== RRP1 (Ribosomal RNA processing 1) in Sus scrofa ==

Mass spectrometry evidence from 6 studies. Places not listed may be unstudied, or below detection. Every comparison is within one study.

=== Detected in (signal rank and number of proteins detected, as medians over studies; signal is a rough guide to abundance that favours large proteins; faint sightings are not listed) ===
pancreatic ductal organoids | rank 2700 of 8300 (1 study)
granulosa cells | rank 2200 of 3100 (1 study)
pancreas | rank 3800 of 6500 (2 studies, 3600 to 4000)
liver | rank 3900 of 5600 (1 study)
anterior pituitary cells | rank 4400 of 6400 (1 study)